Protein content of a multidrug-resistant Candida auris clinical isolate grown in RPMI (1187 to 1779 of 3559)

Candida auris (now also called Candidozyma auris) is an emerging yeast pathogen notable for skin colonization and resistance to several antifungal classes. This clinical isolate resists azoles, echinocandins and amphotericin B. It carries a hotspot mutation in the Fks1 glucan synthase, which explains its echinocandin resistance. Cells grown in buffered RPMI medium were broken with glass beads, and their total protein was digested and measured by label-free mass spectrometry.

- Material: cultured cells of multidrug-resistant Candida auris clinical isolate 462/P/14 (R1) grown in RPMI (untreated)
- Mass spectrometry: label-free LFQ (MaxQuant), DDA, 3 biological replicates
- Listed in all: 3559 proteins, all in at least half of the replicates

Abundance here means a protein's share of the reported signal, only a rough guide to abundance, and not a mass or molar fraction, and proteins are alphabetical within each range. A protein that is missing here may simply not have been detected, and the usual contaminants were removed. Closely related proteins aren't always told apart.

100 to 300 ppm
- B9J08_000053, Mitochondrial import receptor subunit
- B9J08_000154, COX assembly mitochondrial protein
- B9J08_000552, Protein kinase domain-containing protein
- B9J08_000572, Sec39 domain-containing protein
- B9J08_000927, DNA-directed RNA polymerase III subunit RPC3
- B9J08_000946, Importin N-terminal domain-containing protein
- B9J08_001045, DNA-directed RNA polymerase subunit beta
- B9J08_001128, Large ribosomal subunit protein uL5 C-terminal domain-containing protein
- B9J08_001203, Uncharacterized protein
- B9J08_001256, DNA-directed RNA polymerase subunit
- B9J08_001288, Chromatin structure-remodeling complex protein RSC7
- B9J08_001424, Rho-GAP domain-containing protein
- B9J08_001453, Poly(A) polymerase
- B9J08_001557, Transcription elongation factor Spt6
- B9J08_001639, Uncharacterized protein
- B9J08_001761, Orotate phosphoribosyltransferase
- B9J08_001841, Translation initiation factor eIF2B subunit gamma
- B9J08_001958, Peptidase A1 domain-containing protein
- B9J08_002198, Chromatin structure-remodeling complex protein RSC58
- B9J08_002361, Uncharacterized protein
- B9J08_002532, Enhancer of translation termination 1
- B9J08_002556, IMS import disulfide relay-system CHCH-CHCH-like Cx9C domain-containing protein
- B9J08_002714, HTH La-type RNA-binding domain-containing protein
- B9J08_002742, Dihydroorotate dehydrogenase (quinone), mitochondrial
- B9J08_002838, F-BAR domain-containing protein
- B9J08_003011, Uncharacterized protein
- B9J08_003100, Endoribonuclease YSH1
- B9J08_003172, Protein GCN20
- B9J08_003186, Acyl-CoA thioesterase II
- B9J08_003217, Aspartokinase
- B9J08_003223, Opaque-phase-specific protein OP4
- B9J08_003419, Uncharacterized protein
- B9J08_003523, Signal peptidase complex subunit 2
- B9J08_003552, FAD-binding FR-type domain-containing protein
- B9J08_003560, S5 DRBM domain-containing protein
- B9J08_003580, mRNA transport regulator MTR2
- B9J08_003854, ENTH domain-containing protein
- B9J08_003909, Alpha/beta hydrolase fold-3 domain-containing protein
- B9J08_003935, Small ribosomal subunit protein uS9m
- B9J08_003965, Spermidine synthase
- B9J08_004003, Thioredoxin domain-containing protein
- B9J08_004045, Anthranilate synthase component 2
- B9J08_004493, Clu domain-containing protein
- B9J08_004747, Histone deacetylase
- B9J08_004953, Pre-rRNA-processing protein TSR2
- B9J08_005044, AAA domain-containing protein
- B9J08_005175, L-type lectin-like domain-containing protein
- B9J08_005451, BSD domain-containing protein
- FEN1, Flap endonuclease 1
- LSM5, U6 snRNA-associated Sm-like protein LSm5
- PIM1, Lon protease homolog, mitochondrial

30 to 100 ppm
- ADK2, GTP:AMP phosphotransferase, mitochondrial
- ALG13, UDP-N-acetylglucosamine transferase subunit ALG13
- B9J08_000006, Uncharacterized protein
- B9J08_000012, Ribose-phosphate diphosphokinase
- B9J08_000019, Uncharacterized protein
- B9J08_000024, Rhodanese domain-containing protein
- B9J08_000051, Mitochondrial genome maintenance protein MGM101
- B9J08_000052, Uncharacterized protein
- B9J08_000063, Proteasome endopeptidase complex
- B9J08_000067, Uncharacterized protein
- B9J08_000074, Serine/threonine-protein phosphatase 2A 56 kDa regulatory subunit
- B9J08_000077, Protein MAK16
- B9J08_000081, RRM domain-containing protein
- B9J08_000088, Prefoldin subunit 3
- B9J08_000095, Zn(2)-C6 fungal-type domain-containing protein
- B9J08_000118, SYO1-like TPR repeats domain-containing protein
- B9J08_000127, NADPH:adrenodoxin oxidoreductase, mitochondrial
- B9J08_000129, Mitochondrial distribution and morphology protein 35
- B9J08_000134, Peroxin/Ferlin domain-containing protein
- B9J08_000145, Actin cytoskeleton-regulatory complex protein SLA1
- B9J08_000180, MMS19 nucleotide excision repair protein
- B9J08_000184, Protein BZZ1
- B9J08_000188, Pre-mRNA-splicing factor ATP-dependent RNA helicase PRP43
- B9J08_000189, ABC1 atypical kinase-like domain-containing protein
- B9J08_000192, DNA-directed RNA polymerase subunit beta
- B9J08_000195, Uncharacterized protein
- B9J08_000197, Uncharacterized protein
- B9J08_000200, Leucyl-tRNA synthetase
- B9J08_000216, M20_dimer domain-containing protein
- B9J08_000222, CDP-diacylglycerol--glycerol-3-phosphate 3-phosphatidyltransferase
- B9J08_000233, Large ribosomal subunit protein uL30-like ferredoxin-like fold domain-containing protein
- B9J08_000238, Uncharacterized protein
- B9J08_000260, eIF-2B GDP-GTP exchange factor subunit epsilon
- B9J08_000262, Vacuolar calcium ion transporter
- B9J08_000279, ER membrane protein complex subunit 4
- B9J08_000281, WD_REPEATS_REGION domain-containing protein
- B9J08_000286, CBF domain-containing protein
- B9J08_000293, Large ribosomal subunit protein mL40
- B9J08_000296, Exocyst complex component SEC15
- B9J08_000299, Dynamin-type G domain-containing protein
- B9J08_000307, protein-tyrosine-phosphatase
- B9J08_000336, Uncharacterized protein
- B9J08_000344, Sulfhydryl oxidase
- B9J08_000353, Protein DOM34 homolog
- B9J08_000395, PEP-CTERM system TPR-repeat lipoprotein
- B9J08_000409, Methylenetetrahydrofolate reductase
- B9J08_000413, Mitochondrial pyruvate carrier
- B9J08_000414, Zn(2)-C6 fungal-type domain-containing protein
- B9J08_000417, DH domain-containing protein
- B9J08_000425, Mitochondrial 15S rRNA processing factor CCM1
- B9J08_000457, Uncharacterized protein
- B9J08_000464, Signal recognition particle receptor subunit beta
- B9J08_000473, TRP_N domain-containing protein
- B9J08_000474, Uncharacterized protein
- B9J08_000485, V-SNARE coiled-coil homology domain-containing protein
- B9J08_000501, Uncharacterized protein
- B9J08_000506, V-type proton ATPase subunit D
- B9J08_000539, Trafficking protein particle complex subunit
- B9J08_000567, MICOS complex subunit MIC12
- B9J08_000569, 54S ribosomal protein L4, mitochondrial
- B9J08_000577, Aminotransferase class I/classII large domain-containing protein
- B9J08_000591, Integral membrane protein
- B9J08_000626, Uncharacterized protein
- B9J08_000636, mitochondrial processing peptidase
- B9J08_000640, Aldo_ket_red domain-containing protein
- B9J08_000658, USP domain-containing protein
- B9J08_000665, Respiratory supercomplex factor 1, mitochondrial
- B9J08_000695, Trehalase
- B9J08_000697, 50S ribosomal protein L3
- B9J08_000703, N-alpha-acetyltransferase 40
- B9J08_000714, NUC173 domain-containing protein
- B9J08_000715, Ribosomal protein/NADH dehydrogenase domain-containing protein
- B9J08_000773, Protein transport protein sec16
- B9J08_000799, Uncharacterized protein
- B9J08_000819, MIF4G domain-containing protein
- B9J08_000826, Uncharacterized protein
- B9J08_000836, Uncharacterized protein
- B9J08_000839, Importin N-terminal domain-containing protein
- B9J08_000860, YEATS domain-containing protein
- B9J08_000866, Uncharacterized protein
- B9J08_000868, BRCT domain-containing protein
- B9J08_000895, Ribulose-phosphate 3-epimerase
- B9J08_000908, Translation machinery-associated protein 20
- B9J08_000926, PEP-CTERM system TPR-repeat lipoprotein
- B9J08_000932, Cell cycle control protein
- B9J08_000934, Nucleolar GTP-binding protein 2
- B9J08_000945, Septin-type G domain-containing protein
- B9J08_000951, Uncharacterized protein
- B9J08_000952, Uncharacterized protein
- B9J08_000987, Band 7 domain-containing protein
- B9J08_001002, glucan endo-1,3-beta-D-glucosidase
- B9J08_001024, WD_REPEATS_REGION domain-containing protein
- B9J08_001036, Uncharacterized protein
- B9J08_001043, Protein YOP1
- B9J08_001044, Large ribosomal subunit protein uL23m
- B9J08_001068, Ubiquinol-cytochrome c chaperone domain-containing protein
- B9J08_001071, Signal recognition particle subunit SRP72
- B9J08_001082, PH domain-containing protein
- B9J08_001102, Ras-related protein RSR1
- B9J08_001118, Ribosomal protein L1
- B9J08_001123, MoCF_biosynth domain-containing protein
- B9J08_001125, ABC transporter domain-containing protein
- B9J08_001130, Sister chromatid cohesion protein PDS5
- B9J08_001155, Hyphal_reg_CWP domain-containing protein
- B9J08_001161, Coproporphyrinogen oxidase
- B9J08_001162, Uncharacterized protein
- B9J08_001167, Cytochrome b5 heme-binding domain-containing protein
- B9J08_001170, Protein URE2
- B9J08_001172, Ribosome quality control complex subunit 2
- B9J08_001193, PINc domain-containing protein
- B9J08_001240, MICOS complex subunit
- B9J08_001251, Large ribosomal subunit protein mL59 domain-containing protein
- B9J08_001258, Replication factor C subunit 4
- B9J08_001261, CID domain-containing protein
- B9J08_001283, RNA polymerase I associated factor, A49-like protein
- B9J08_001306, Uncharacterized protein
- B9J08_001323, t-SNARE coiled-coil homology domain-containing protein
- B9J08_001329, CCHC-type domain-containing protein
- B9J08_001351, HIG1 domain-containing protein
- B9J08_001354, TATA-box-binding protein 1
- B9J08_001363, ATP-dependent RNA helicase DBP3
- B9J08_001388, Prephenate dehydrogenase
- B9J08_001389, Phosphomevalonate kinase
- B9J08_001393, Holocytochrome c-type synthase
- B9J08_001401, Protein HGH1 homolog
- B9J08_001411, Glycosylphosphatidylinositol anchor biosynthesis protein 11
- B9J08_001412, SUN domain-containing protein
- B9J08_001423, Hist_deacetyl domain-containing protein
- B9J08_001442, Signal recognition particle 54 kDa protein
- B9J08_001447, Homoserine kinase
- B9J08_001452, Alpha-MPP
- B9J08_001473, WD_REPEATS_REGION domain-containing protein
- B9J08_001489, Acid phosphatase
- B9J08_001492, TPR_REGION domain-containing protein
- B9J08_001506, Peptide hydrolase
- B9J08_001512, ATP-dependent RNA helicase DRS1
- B9J08_001516, Uncharacterized protein
- B9J08_001543, Diphthine methyl ester synthase
- B9J08_001561, Translation initiation factor IF-2
- B9J08_001565, Glutaredoxin domain-containing protein
- B9J08_001584, Mitochondrial cytochrome c oxidase assembly factor
- B9J08_001596, Uncharacterized protein
- B9J08_001618, UBX domain-containing protein
- B9J08_001631, Hsp90 chaperone protein kinase-targeting subunit
- B9J08_001657, Uncharacterized protein
- B9J08_001680, Uncharacterized protein
- B9J08_001683, Uncharacterized protein
- B9J08_001687, IMP-specific 5-nucleotidase 1
- B9J08_001702, Aconitate hydratase, mitochondrial
- B9J08_001712, Uncharacterized protein
- B9J08_001725, Uncharacterized protein
- B9J08_001732, Calcineurin regulatory subunit
- B9J08_001733, 3-oxoacyl-[acyl-carrier-protein] reductase
- B9J08_001741, Acyl-coenzyme A oxidase
- B9J08_001752, M20_dimer domain-containing protein
- B9J08_001756, Homoaconitase, mitochondrial
- B9J08_001769, rRNA biogenesis protein RRP5
- B9J08_001771, Uncharacterized protein
- B9J08_001779, LsmAD domain-containing protein
- B9J08_001813, Helicase
- B9J08_001824, Protein kinase domain-containing protein
- B9J08_001832, SPX domain-containing protein
- B9J08_001834, MFS domain-containing protein
- B9J08_001847, Cytochrome b5 heme-binding domain-containing protein
- B9J08_001852, Uncharacterized protein
- B9J08_001857, Exocyst complex component Sec8
- B9J08_001863, Cytochrome oxidase assembly protein
- B9J08_001867, Uncharacterized protein
- B9J08_001869, ADF-H domain-containing protein
- B9J08_001872, CID domain-containing protein
- B9J08_001889, Mitochondrial carrier protein
- B9J08_001890, Serine/threonine-protein phosphatase
- B9J08_001897, CULLIN_2 domain-containing protein
- B9J08_001908, Glycolipid 2-alpha-mannosyltransferase 2
- B9J08_001916, Uncharacterized protein
- B9J08_001930, Alternative oxidase
- B9J08_001938, AB hydrolase-1 domain-containing protein
- B9J08_001939, AAA+ ATPase domain-containing protein
- B9J08_001945, Dus domain-containing protein
- B9J08_001956, 2,4-dienoyl-CoA reductase [(3E)-enoyl-CoA-producing]
- B9J08_001963, Peroxin-14
- B9J08_001967, Beta_elim_lyase domain-containing protein
- B9J08_001993, Cytochrome c oxidase assembly protein CtaG/Cox11
- B9J08_002003, EH domain-containing protein
- B9J08_002019, Letm1 RBD domain-containing protein
- B9J08_002038, Peptidylprolyl isomerase
- B9J08_002056, ER membrane protein complex subunit 1
- B9J08_002067, Amino acid permease/ SLC12A domain-containing protein
- B9J08_002085, Histone chaperone
- B9J08_002088, Small GTP-binding protein
- B9J08_002093, Ubiquitin carboxyl-terminal hydrolase
- B9J08_002094, RRM domain-containing protein
- B9J08_002102, Aa_trans domain-containing protein
- B9J08_002130, Proline dehydrogenase
- B9J08_002135, WD_REPEATS_REGION domain-containing protein
- B9J08_002155, Glucosidase 2 subunit beta
- B9J08_002166, AB hydrolase-1 domain-containing protein
- B9J08_002172, Alpha-ribazole phosphatase
- B9J08_002173, Potassium/sodium efflux P-type ATPase, fungal-type
- B9J08_002235, Non-specific serine/threonine protein kinase
- B9J08_002236, tRNA pseudouridine(38-40) synthase
- B9J08_002249, MFS domain-containing protein
- B9J08_002262, GH16 domain-containing protein
- B9J08_002274, Major facilitator superfamily (MFS) profile domain-containing protein
- B9J08_002278, U-box domain-containing protein
- B9J08_002301, ATP-dependent RNA helicase
- B9J08_002312, Uncharacterized protein
- B9J08_002317, Uncharacterized protein
- B9J08_002328, DLH domain-containing protein
- B9J08_002336, Tyrosine specific protein phosphatases domain-containing protein
- B9J08_002353, Uncharacterized protein
- B9J08_002365, Uncharacterized protein
- B9J08_002379, Chaperone protein DnaJ
- B9J08_002398, VHS domain-containing protein
- B9J08_002412, Signal peptide peptidase
- B9J08_002425, DUF202 domain-containing protein
- B9J08_002440, Prefoldin subunit 6
- B9J08_002443, Amino acid permease/ SLC12A domain-containing protein
- B9J08_002447, Altered inheritance of mitochondria protein 23, mitochondrial
- B9J08_002467, Importin N-terminal domain-containing protein
- B9J08_002476, Nitrogen regulatory protein DAL80
- B9J08_002485, Uncharacterized protein
- B9J08_002497, Cyclin-dependent kinase 1
- B9J08_002503, Spindle assembly checkpoint component MAD1
- B9J08_002505, WD_REPEATS_REGION domain-containing protein
- B9J08_002528, NADH dehydrogenase [ubiquinone] 1 beta subcomplex subunit 7
- B9J08_002535, Trafficking protein particle complex subunit BET3
- B9J08_002537, Methyltransf_11 domain-containing protein
- B9J08_002540, Opaque-phase-specific protein OP4
- B9J08_002575, Uncharacterized protein
- B9J08_002595, Uncharacterized protein
- B9J08_002617, TRP_N domain-containing protein
- B9J08_002638, Deoxyhypusine synthase
- B9J08_002642, Cytochrome c oxidase-assembly factor COX23, mitochondrial
- B9J08_002669, Phosphoenolpyruvate carboxykinase (ATP)
- B9J08_002682, Mitogen-activated protein kinase
- B9J08_002701, Tr-type G domain-containing protein
- B9J08_002703, catechol O-methyltransferase
- B9J08_002724, AAA domain-containing protein
- B9J08_002733, Succinate dehydrogenase assembly factor 3, mitochondrial
- B9J08_002768, Activator of Hsp90 ATPase AHSA1-like N-terminal domain-containing protein
- B9J08_002769, S-(hydroxymethyl)glutathione dehydrogenase
- B9J08_002771, 5-phosphoribosylglycinamide transformylase
- B9J08_002779, Ribosomal protein L14
- B9J08_002784, Proteasome assembly chaperone 2
- B9J08_002788, cAMP-dependent protein kinase type 2
- B9J08_002789, Metal ion transporter
- B9J08_002794, Replication protein A C-terminal domain-containing protein
- B9J08_002809, Ribosomal protein L19
- B9J08_002817, Uncharacterized protein
- B9J08_002830, Uncharacterized protein
- B9J08_002834, HTH APSES-type domain-containing protein
- B9J08_002836, Magnesium and cobalt transport protein CorA
- B9J08_002870, CTP:phosphoethanolamine cytidylyltransferase
- B9J08_002879, Dolichyl-phosphate-mannose--protein mannosyltransferase
- B9J08_002882, Phosphatidylethanolamine-binding protein
- B9J08_002909, Vta1 C-terminal domain-containing protein
- B9J08_002912, HTH APSES-type domain-containing protein
- B9J08_002965, Amino acid permease/ SLC12A domain-containing protein
- B9J08_002966, U3 small nucleolar RNA-associated protein 10
- B9J08_002973, Uncharacterized protein
- B9J08_002981, U3 small nucleolar RNA-associated protein 11
- B9J08_002982, Chromatin associated protein KTI12
- B9J08_002988, Actin-related protein 4
- B9J08_002996, Uncharacterized protein
- B9J08_003008, General negative regulator of transcription subunit 1
- B9J08_003038, AMPK1_CBM domain-containing protein
- B9J08_003048, Nuclear pore protein
- B9J08_003050, LNS2 domain-containing protein
- B9J08_003085, SEC14 homolog 3
- B9J08_003093, AP complex subunit sigma
- B9J08_003095, RRM domain-containing protein
- B9J08_003106, EF-hand domain-containing protein
- B9J08_003115, Cyclin-dependent kinases regulatory subunit
- B9J08_003121, Inositol oxygenase
- B9J08_003171, Metallo-beta-lactamase domain-containing protein
- B9J08_003201, THO complex subunit 2
- B9J08_003209, Uncharacterized protein
- B9J08_003210, PUM-HD domain-containing protein
- B9J08_003225, cystathionine gamma-synthase
- B9J08_003234, Cns1/TTC4 wheel domain-containing protein
- B9J08_003242, DNA-directed RNA polymerase
- B9J08_003243, Vacuolar-sorting protein SNF7
- B9J08_003244, t-SNARE coiled-coil homology domain-containing protein
- B9J08_003257, CDC73_C domain-containing protein
- B9J08_003274, Large ribosomal subunit protein uL4m
- B9J08_003289, AB hydrolase-1 domain-containing protein
- B9J08_003304, GRIP domain-containing protein
- B9J08_003309, Orotidine 5-phosphate decarboxylase
- B9J08_003310, SEC7 domain-containing protein
- B9J08_003315, Mitochondrial outer membrane protein IML2
- B9J08_003321, Mitochondrial import inner membrane translocase subunit TIM16
- B9J08_003323, Oligomycin resistance ATP-dependent permease YOR1
- B9J08_003338, AAA+ ATPase domain-containing protein
- B9J08_003342, AMMECR1 domain-containing protein
- B9J08_003345, Uncharacterized protein
- B9J08_003347, Mannosyl-oligosaccharide glucosidase
- B9J08_003354, Vacuolar protein sorting-associated protein
- B9J08_003383, Serine/threonine-protein phosphatase
- B9J08_003402, Uncharacterized protein
- B9J08_003425, DNA-directed RNA polymerase RBP11-like dimerisation domain-containing protein
- B9J08_003429, Ribosome biogenesis regulatory protein
- B9J08_003467, DNA helicase
- B9J08_003473, VPS10 domain-containing protein
- B9J08_003486, Lysophospholipase
- B9J08_003501, Prolyl-tRNA synthetase
- B9J08_003518, Sodium/hydrogen antiporter
- B9J08_003530, Ribosomal protein uS17
- B9J08_003544, Tricarboxylate transport protein
- B9J08_003573, Phosphoglucomutase
- B9J08_003581, Uncharacterized protein
- B9J08_003586, DNA helicase
- B9J08_003599, Small GTP-binding protein
- B9J08_003613, Sorting nexin-3
- B9J08_003624, DOCKER domain-containing protein
- B9J08_003626, Protein phosphatase 1 regulatory subunit 7
- B9J08_003629, Uncharacterized protein
- B9J08_003654, Altered inheritance of mitochondria protein 36, mitochondrial
- B9J08_003655, Ribosomal protein S8
- B9J08_003658, 5'-AMP-activated protein kinase subunit gamma
- B9J08_003660, K Homology domain-containing protein
- B9J08_003671, Uncharacterized protein
- B9J08_003678, Mitochondrial carrier protein
- B9J08_003682, ATP-dependent (S)-NAD(P)H-hydrate dehydratase
- B9J08_003702, Cysteine dioxygenase
- B9J08_003706, Reverse transcriptase domain-containing protein
- B9J08_003711, Mitochondrial homologous recombination protein 1
- B9J08_003721, DUF1014-domain-containing protein
- B9J08_003724, Folylpolyglutamate synthase
- B9J08_003737, Fatty acid hydroxylase domain-containing protein
- B9J08_003742, Methylenetetrahydrofolate reductase
- B9J08_003745, Elongator complex protein 4
- B9J08_003764, Dephospho-CoA kinase
- B9J08_003768, Methionine aminopeptidase
- B9J08_003782, Cnn_1N domain-containing protein
- B9J08_003789, HSM3_C domain-containing protein
- B9J08_003797, Metallophos domain-containing protein
- B9J08_003799, Exo-beta-1,3-glucanase
- B9J08_003800, Ubiquitinyl hydrolase 1
- B9J08_003811, UBC core domain-containing protein
- B9J08_003825, Uncharacterized protein
- B9J08_003850, Uncharacterized protein
- B9J08_003851, PX domain-containing protein
- B9J08_003859, Dynein light chain
- B9J08_003866, Glutamine-dependent NAD(+) synthetase
- B9J08_003874, Imidazole glycerol phosphate synthase hisHF
- B9J08_003878, Uncharacterized protein
- B9J08_003887, RNase_H2-Ydr279 domain-containing protein
- B9J08_003888, Zinc finger CHCC-type domain-containing protein
- B9J08_003895, Endonuclease/exonuclease/phosphatase domain-containing protein
- B9J08_003903, Uncharacterized protein
- B9J08_003906, U3 small nucleolar ribonucleoprotein protein MPP10
- B9J08_003915, Ribosomal RNA-processing protein 44
- B9J08_003931, Uncharacterized protein
- B9J08_003940, DNA-directed RNA polymerases I, II, and III subunit RPABC1
- B9J08_003942, Elongation of fatty acids protein
- B9J08_003945, Protein BCP1
- B9J08_003970, AMP-dependent synthetase/ligase domain-containing protein
- B9J08_003981, Multidrug resistance protein
- B9J08_003983, Serine/threonine-protein phosphatase
- B9J08_004001, RRM domain-containing protein
- B9J08_004006, Ribosomal protein L2
- B9J08_004017, 4HBT domain-containing protein
- B9J08_004023, Altered inheritance of mitochondria protein 21
- B9J08_004043, Protein DOA1
- B9J08_004062, Pyridoxamine 5'-phosphate oxidase N-terminal domain-containing protein
- B9J08_004068, Vesicle-fusing ATPase
- B9J08_004071, Uncharacterized protein
- B9J08_004078, CAP-Gly domain-containing protein
- B9J08_004092, Nup54 domain-containing protein
- B9J08_004132, Importin N-terminal domain-containing protein
- B9J08_004138, Uncharacterized protein
- B9J08_004148, Uncharacterized protein
- B9J08_004152, Uncharacterized protein
- B9J08_004153, Adenylate kinase isoenzyme 6 homolog
- B9J08_004182, Phosphatidylethanolamine N-methyltransferase
- B9J08_004210, Peptidase_M48 domain-containing protein
- B9J08_004226, Mannosyltransferase
- B9J08_004227, Uncharacterized protein
- B9J08_004232, TOG domain-containing protein
- B9J08_004234, Chromatin structure-remodeling complex subunit SFH1
- B9J08_004238, Ribosomal protein S2
- B9J08_004240, Class E vacuolar protein-sorting machinery protein HSE1
- B9J08_004245, 3beta-hydroxysteroid 3-dehydrogenase
- B9J08_004247, Transcription initiation factor TFIID subunit 10
- B9J08_004256, DUF2470 domain-containing protein
- B9J08_004285, Heat shock protein 78, mitochondrial
- B9J08_004289, AMP deaminase
- B9J08_004294, SRP54 domain-containing protein
- B9J08_004319, Ribosome-interacting GTPase 2
- B9J08_004322, ATP-dependent RNA helicase HAS1
- B9J08_004325, DNA-directed RNA polymerase III subunit RPC9
- B9J08_004328, Uncharacterized protein
- B9J08_004343, Vacuolar transporter chaperone complex subunit 4
- B9J08_004344, Phospholipid-transporting ATPase
- B9J08_004356, Translation initiation factor eIF4e
- B9J08_004361, Protein disulfide-isomerase domain
- B9J08_004365, Succinate/fumarate mitochondrial transporter
- B9J08_004371, Charged multivesicular body protein 6
- B9J08_004374, Nsp1_C domain-containing protein
- B9J08_004378, Uncharacterized protein
- B9J08_004396, Sod_Fe_C domain-containing protein
- B9J08_004408, CTP_transf_like domain-containing protein
- B9J08_004424, Cargo-transport protein YPP1
- B9J08_004430, ATP-dependent bile acid permease
- B9J08_004459, Acetohydroxy-acid synthase small subunit
- B9J08_004460, SH3 domain-containing protein
- B9J08_004504, Elongation factor 3
- B9J08_004508, Ubiquitin-conjugating enzyme E2 7
- B9J08_004511, SET domain-containing protein
- B9J08_004526, Peptidase_M14 domain-containing protein
- B9J08_004552, Type VII secretion-associated serine protease mycosin
- B9J08_004557, ANK_REP_REGION domain-containing protein
- B9J08_004559, Uncharacterized protein
- B9J08_004561, Glutamine synthetase
- B9J08_004564, DUF1776-domain-containing protein
- B9J08_004571, RFX-type winged-helix domain-containing protein
- B9J08_004580, Uncharacterized protein
- B9J08_004611, Peptidase S59 domain-containing protein
- B9J08_004612, Enhancer of mRNA-decapping protein 3
- B9J08_004625, Ribosome biogenesis protein NSA2 homolog
- B9J08_004630, Uncharacterized protein
- B9J08_004646, Genetic interactor of prohibitin 7, mitochondrial
- B9J08_004651, Zn-dependent peptidase
- B9J08_004660, Uncharacterized protein
- B9J08_004665, PDZ GRASP-type domain-containing protein
- B9J08_004667, Uncharacterized protein
- B9J08_004673, AB hydrolase-1 domain-containing protein
- B9J08_004683, L51_S25_CI-B8 domain-containing protein
- B9J08_004689, Ribonucloprotein
- B9J08_004716, Ribosomal RNA-processing protein 4
- B9J08_004718, Uncharacterized protein
- B9J08_004719, WD repeat-containing protein JIP5
- B9J08_004728, Uncharacterized protein
- B9J08_004738, Uncharacterized protein
- B9J08_004740, RRM domain-containing protein
- B9J08_004751, Nudix hydrolase domain-containing protein
- B9J08_004753, NADH-ubiquinone oxidoreductase 19.3 kDa subunit, mitochondrial
- B9J08_004762, Rab proteins geranylgeranyltransferase component A
- B9J08_004763, Precorrin-2 dehydrogenase
- B9J08_004767, Uncharacterized protein
- B9J08_004781, 3-isopropylmalate dehydratase
- B9J08_004806, PEP-CTERM system TPR-repeat lipoprotein
- B9J08_004818, PEP-CTERM system TPR-repeat lipoprotein
- B9J08_004835, Ribosomal protein L32
- B9J08_004838, NAD(P)H:quinone oxidoreductase, type IV
- B9J08_004847, SPX domain-containing protein
- B9J08_004869, Exocyst complex protein EXO70
- B9J08_004873, Prefoldin subunit 4
- B9J08_004879, MHD domain-containing protein
- B9J08_004880, L-type lectin-like domain-containing protein
- B9J08_004912, Mitochondrial pyruvate carrier
- B9J08_004950, Serine/threonine-protein phosphatase
- B9J08_004961, Sensitive to high expression protein 9, mitochondrial
- B9J08_004967, 5-oxoprolinase
- B9J08_004973, UBC core domain-containing protein
- B9J08_004975, Methyltransf_11 domain-containing protein
- B9J08_004976, Methyltransferase type 11 domain-containing protein
- B9J08_004998, Glutathione synthetase
- B9J08_005000, Nucleotide exchange factor SIL1
- B9J08_005003, Casein kinase II subunit alpha
- B9J08_005007, Terpene cyclase/mutase family member
- B9J08_005008, U3 small nucleolar RNA-associated protein 22
- B9J08_005025, Major facilitator superfamily (MFS) profile domain-containing protein
- B9J08_005035, Rab-GAP TBC domain-containing protein
- B9J08_005036, Uncharacterized protein
- B9J08_005038, DNA-directed RNA polymerase II subunit RPB3
- B9J08_005046, MRP-L46 domain-containing protein
- B9J08_005047, Endoplasmic reticulum-Golgi intermediate compartment protein
- B9J08_005062, Amidase
- B9J08_005067, 5-hydroxyisourate hydrolase
- B9J08_005071, E3 ubiquitin-protein ligase
- B9J08_005081, Autophagy-related protein
- B9J08_005092, DUF3844 domain-containing protein
- B9J08_005093, Sulfhydryl oxidase
- B9J08_005148, Uncharacterized protein
- B9J08_005160, Altered inheritance of mitochondria protein 18, mitochondrial
- B9J08_005163, Fructose-bisphosphatase
- B9J08_005169, J domain-containing protein
- B9J08_005181, Mitochondrial carrier protein
- B9J08_005183, Glyoxylate reductase
- B9J08_005185, J domain-containing protein
- B9J08_005200, Uncharacterized protein
- B9J08_005205, Dystroglycan-type cadherin-like domain-containing protein
- B9J08_005219, Uso1_p115_head domain-containing protein
- B9J08_005229, Flavin mononucleotide kinase 1
- B9J08_005231, Carbamoyl-phosphate synthase (glutamine-hydrolyzing)
- B9J08_005236, Transcription initiation factor IIA subunit 2
- B9J08_005244, MHD domain-containing protein
- B9J08_005249, Non-specific serine/threonine protein kinase
- B9J08_005251, Ribosomal RNA small subunit methyltransferase NEP1
- B9J08_005274, Uncharacterized protein
- B9J08_005278, PKS_ER domain-containing protein
- B9J08_005282, AP-1 complex subunit gamma
- B9J08_005309, Alkaline phytoceramidase
- B9J08_005325, Ino eighty subunit 1
- B9J08_005327, Sm protein G
- B9J08_005328, Glucosamine 6-phosphate N-acetyltransferase
- B9J08_005338, WD_REPEATS_REGION domain-containing protein
- B9J08_005344, BZIP domain-containing protein
- B9J08_005351, Uncharacterized protein
- B9J08_005358, H/ACA ribonucleoprotein complex non-core subunit NAF1
- B9J08_005365, Ribosomal RNA small subunit methyltransferase B
- B9J08_005373, ATP-dependent RNA helicase DBP9
- B9J08_005377, Guanine nucleotide-exchange factor SEC12
- B9J08_005383, FMP27 GFWDK domain-containing protein
- B9J08_005404, PlsC domain-containing protein
- B9J08_005406, Transcription-associated protein 1
- B9J08_005409, DNL-type domain-containing protein
- B9J08_005410, Uncharacterized protein
- B9J08_005413, ethanolamine kinase
- B9J08_005414, acidPPc domain-containing protein
- B9J08_005418, Replication factor C subunit 2
- B9J08_005427, Exportin-T
- B9J08_005434, Nucleolar pre-ribosomal-associated protein 1 C-terminal domain-containing protein
- B9J08_005446, AMP_N domain-containing protein
- B9J08_005454, Tyrosine-protein phosphatase OCA6
- B9J08_005456, eIF-2B GDP-GTP exchange factor subunit alpha
- B9J08_005493, Uncharacterized protein
- B9J08_005498, Alpha/beta hydrolase fold-3 domain-containing protein
- B9J08_005521, RNB domain-containing protein
- B9J08_005524, Nup188_C domain-containing protein
- B9J08_005526, Sidoreflexin
- B9J08_005568, Major facilitator superfamily (MFS) profile domain-containing protein
- B9J08_005580, Methylmalonate-semialdehyde dehydrogenase (CoA acylating)
- BNA1, 3-hydroxyanthranilate 3,4-dioxygenase
- BNA5, Kynureninase
- COQ2, 4-hydroxybenzoate polyprenyltransferase, mitochondrial
- COQ3, Ubiquinone biosynthesis O-methyltransferase, mitochondrial
- COQ7, 5-demethoxyubiquinone hydroxylase, mitochondrial
- EFM5, Protein-lysine N-methyltransferase EFM5
- GET1, Golgi to ER traffic protein 1
- HAM1, Inosine triphosphate pyrophosphatase
- LSM3, U6 snRNA-associated Sm-like protein LSm3
- NOP7, Pescadillo homolog
- PSD1, Phosphatidylserine decarboxylase proenzyme 1, mitochondrial
- PTR_B, Peptide transporter PTR_B
- SEY1, Protein SEY1
- SHE3, SWI5-dependent HO expression protein 3
- TIF35, Eukaryotic translation initiation factor 3 subunit G
- TRM5, tRNA (guanine(37)-N1)-methyltransferase
- YTM1, Ribosome biogenesis protein YTM1